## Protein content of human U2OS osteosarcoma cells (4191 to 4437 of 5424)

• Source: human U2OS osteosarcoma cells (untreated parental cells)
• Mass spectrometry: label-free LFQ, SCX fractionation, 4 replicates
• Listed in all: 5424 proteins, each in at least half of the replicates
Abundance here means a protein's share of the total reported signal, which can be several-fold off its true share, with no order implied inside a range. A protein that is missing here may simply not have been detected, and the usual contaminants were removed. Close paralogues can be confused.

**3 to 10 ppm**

| gene name | accession |
| --- | --- |
| AAMDC | Q9H7C9 |
| ACP2 | P11117 |
| ARID5B | Q14865 |
| ARL2BP | Q9Y2Y0 |
| ARPC5L | Q9BPX5 |
| ARPIN | Q7Z6K5 |
| ARRB2 | P32121 |
| ASDURF | L0R819 |
| ATM | Q13315 |
| ATPAF2 | Q8N5M1 |
| ATXN3 | P54252 |
| AURKA | O14965 |
| AVL9 | Q8NBF6 |
| B3GAT3 | O94766 |
| BAD | Q92934 |
| C17orf75 | Q9HAS0 |
| C6orf89 | Q6UWU4 |
| C8orf82 | Q6P1X6 |
| CACTIN | Q8WUQ7 |
| CARMIL1 | Q5VZK9 |
| CASP6 | P55212 |
| CBX8 | Q9HC52 |
| CCDC117 | Q8IWD4 |
| CCDC134 | Q9H6E4 |
| CCDC137 | Q6PK04 |
| CD63 | P08962 |
| CDC42EP1 | Q00587 |
| CDK2AP1/CDK2AP2 | O14519 |
| CEP192 | Q8TEP8 |
| CFAP36 | Q96G28 |
| CGAS | Q8N884 |
| CHCHD4 | Q8N4Q1 |
| CHD3 | Q12873 |
| CHUK | O15111 |
| CHURC1 | Q8WUH1 |
| CLDND1 | Q9NY35 |
| CLOCK | O15516 |
| CNNM3 | Q8NE01 |
| COG2 | Q14746 |
| COMMD2 | Q86X83 |
| COMMD7 | Q86VX2 |
| COQ3 | Q9NZJ6 |
| COQ5 | Q5HYK3 |
| CPNE8/CPNE5 | Q86YQ8 |
| CRACR2A | Q9BSW2 |
| CRYBG3 | Q68DQ2 |
| CYB5R1 | Q9UHQ9 |
| CYBC1 | Q9BQA9 |
| DAPK3 | O43293 |
| DCAF6 | Q58WW2 |
| DCAF7 | P61962 |
| DCAF8 | Q5TAQ9 |
| DDX31 | Q9H8H2 |
| DIAPH2 | O60879 |
| DNAJC5 | Q9H3Z4 |
| DOCK5 | Q9H7D0 |
| DPY19L1 | Q2PZI1 |
| DVL2 | O14641 |
| EHHADH | Q08426 |
| EIF4EBP1 | Q13541 |
| EIF4ENIF1 | Q9NRA8 |
| EML1 | O00423 |
| ENPP4 | Q9Y6X5 |
| ERCC1 | P07992 |
| ERG28 | Q9UKR5 |
| ERMP1 | Q7Z2K6 |
| EZH2 | Q15910 |
| FAM120B | Q96EK7 |
| FAM76B | Q5HYJ3 |
| FARP2 | O94887 |
| FAS | P25445 |
| FBN2 | P35556 |
| FBXO3 | Q9UK99 |
| FOXK2 | Q01167 |
| FRMD6 | Q96NE9 |
| GAS2L1 | Q99501 |
| GCA | P28676 |
| GCDH | Q92947 |
| GIT2 | Q14161 |
| GMDS | O60547 |
| GMPR2 | Q9P2T1 |
| GNA12 | Q03113 |
| GPAA1 | O43292 |
| GPALPP1 | Q8IXQ4 |
| GPAT3 | Q53EU6 |
| GPATCH11 | Q8N954 |
| GPC1 | P35052 |
| GPRASP2 | Q96D09 |
| GPRIN1 | Q7Z2K8 |
| GXYLT1 | Q4G148 |
| HAUS6 | Q7Z4H7 |
| HELZ2 | Q9BYK8 |
| IFT27 | Q9BW83 |
| INTS9 | Q9NV88 |
| IRF3 | Q14653 |
| ISG20L2 | Q9H9L3 |
| ITPR2 | Q14571 |
| JADE1 | Q6IE81 |
| KAT8 | Q9H7Z6 |
| KATNB1 | Q9BVA0 |
| KCTD14 | Q9BQ13 |
| KCTD5 | Q9NXV2 |
| KDM5A | P29375 |
| KIF5C | O60282 |
| KLF16 | Q9BXK1 |
| LCLAT1 | Q6UWP7 |
| LDLRAP1 | Q5SW96 |
| LENG1 | Q96BZ8 |
| LHPP | Q9H008 |
| LPIN2 | Q92539 |
| LRRC57 | Q8N9N7 |
| LRRC8E | Q6NSJ5 |
| LYRM7 | Q5U5X0 |
| MAP2K4 | P45985 |
| MAP4K5 | Q9Y4K4 |
| MAPK7 | Q13164 |
| MARK3 | P27448 |
| MCCC1 | Q96RQ3 |
| MCM3AP | O60318 |
| MDP1 | Q86V88 |
| MELTF | P08582 |
| METTL14 | Q9HCE5 |
| METTL16 | Q86W50 |
| MIEF1 | L0R8F8 |
| MIPEP | Q99797 |
| MOCS3 | O95396 |
| MRFAP1 | Q9Y605 |
| MRM3 | Q9HC36 |
| MRPL17 | Q9NRX2 |
| MRPL54 | Q6P161 |
| MRPS11 | P82912 |
| MRPS14 | O60783 |
| MSH3 | P20585 |
| MSMO1 | Q15800 |
| MTMR2 | Q13614 |
| MTMR6 | Q9Y217 |
| NDUFAF7 | Q7L592 |
| NECTIN3 | Q9NQS3 |
| NFAT5 | O94916 |
| NHEJ1 | Q9H9Q4 |
| NKTR | P30414 |
| NME4 | O00746 |
| NOL12 | Q9UGY1 |
| NPC1 | O15118 |
| NSMCE4A | Q9NXX6 |
| OCRL | Q01968 |
| OIP5 | O43482 |
| PARG | Q86W56 |
| PARP9 | Q8IXQ6 |
| PCNT | O95613 |
| PCYOX1L | Q8NBM8 |
| PDPK1/PDPK2P | O15530 |
| PEX3 | P56589 |
| PHF14 | O94880 |
| PIP4K2B | P78356 |
| PLEKHO2 | Q8TD55 |
| PLGRKT | Q9HBL7 |
| POGLUT1 | Q8NBL1 |
| POLE2 | P56282 |
| POLR3F | Q9H1D9 |
| PPP2R5C | Q13362 |
| PRKD1 | Q15139 |
| PSMG3 | Q9BT73 |
| PTBP3 | O95758 |
| PTPMT1 | Q8WUK0 |
| RAB4A | P20338 |
| RABGEF1 | Q9UJ41 |
| RALB | P11234 |
| RALBP1 | Q15311 |
| RAP2C | Q9Y3L5 |
| RFX1 | P22670 |
| RILPL1 | Q5EBL4 |
| RLF | Q13129 |
| RMND1 | Q9NWS8 |
| RMND5A | Q9H871 |
| RNF126 | Q9BV68 |
| RNF14 | Q9UBS8 |
| RNGTT | O60942 |
| ROBO1 | Q9Y6N7 |
| RPF1 | Q9H9Y2 |
| RPP25L | Q8N5L8 |
| RPUSD3 | Q6P087 |
| RRAGA/RRAGB | Q7L523 |
| RRP36 | Q96EU6 |
| SACS | Q9NZJ4 |
| SCAMP2 | O15127 |
| SELENOF | O60613 |
| SFSWAP | Q12872 |
| SFXN2 | Q96NB2 |
| SKA2 | Q8WVK7 |
| SKP2 | Q13309 |
| SLC20A1 | Q8WUM9 |
| SLC25A19 | Q9HC21 |
| SLC25A22/SLC25A18 | Q9H936 |
| SLC39A10 | Q9ULF5 |
| SLMAP | Q14BN4 |
| SNTB2 | Q13425 |
| SNX18 | Q96RF0 |
| SNX30 | Q5VWJ9 |
| SNX9 | Q9Y5X1 |
| SORBS3 | O60504 |
| SPCS1 | Q9Y6A9 |
| SPECC1 | Q5M775 |
| SRRD | Q9UH36 |
| STAT2 | P52630 |
| STAT6 | P42226 |
| STEAP3 | Q658P3 |
| STIM1 | Q13586 |
| STRBP | Q96SI9 |
| STX3 | Q13277 |
| SUCLG1 | P53597 |
| TAB2 | Q9NYJ8 |
| TAF6L | Q9Y6J9 |
| TBC1D1 | Q86TI0 |
| TBPL1 | P62380 |
| THTPA | Q9BU02 |
| TIMM29 | Q9BSF4 |
| TMEM245 | Q9H330 |
| TMUB2 | Q71RG4 |
| TOPBP1 | Q92547 |
| TOR1A | O14656 |
| TP53I11 | O14683 |
| TRAF7 | Q6Q0C0 |
| TRAM1 | Q15629 |
| TRAPPC4 | Q9Y296 |
| TRAPPC5 | Q8IUR0 |
| TRIM32 | Q13049 |
| TSC2 | P49815 |
| TSR2 | Q969E8 |
| TXNL4A | P83876 |
| UBAC1 | Q9BSL1 |
| UBE2A | P49459 |
| UBR1 | Q8IWV7 |
| UPF2 | Q9HAU5 |
| UPF3B | Q9BZI7 |
| USP32 | Q8NFA0 |
| UTP23 | Q9BRU9 |
| VAV2 | P52735 |
| VPS52 | Q8N1B4 |
| WDR26 | Q9H7D7 |
| WDR45B | Q5MNZ6 |
| WIPI2 | Q9Y4P8 |
| XPO4 | Q9C0E2 |
| ZBTB8OS | Q8IWT0 |
| ZFP36L1 | Q07352 |
| ZFYVE19 | Q96K21 |
| ZNF217 | O75362 |